## Gallus gallus LEMD3, LEM domain containing 3

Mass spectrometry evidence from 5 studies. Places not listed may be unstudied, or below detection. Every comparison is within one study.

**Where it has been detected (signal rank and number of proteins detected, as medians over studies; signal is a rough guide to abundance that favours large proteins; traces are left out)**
- bursa of Fabricius (Gallus gallus with Reticuloendotheliosis virus)  #1800 of 5600 (1 study)
- chondrogenic micromass culture  #2500 of 5900 (1 study)
- midbrain  #3000 of 5800 (1 study)

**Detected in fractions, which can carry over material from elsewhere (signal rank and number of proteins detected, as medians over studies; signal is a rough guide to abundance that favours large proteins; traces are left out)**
- DT40 cells, chromatin  #630 of 4200 (1 study)

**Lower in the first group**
- chondrogenic micromass cultures from chicken embryonic limb bud chondroprogenitor cells; day 6 vs day 1 of chondrogenic culture: 1.5-fold (n=3)

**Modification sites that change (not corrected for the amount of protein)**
- S223 phosphorylation (F1NHX3): chicken embryos (blastoderm); 4 h incubation at 37.8 °C vs diapause: 1.4-fold lower (n=3)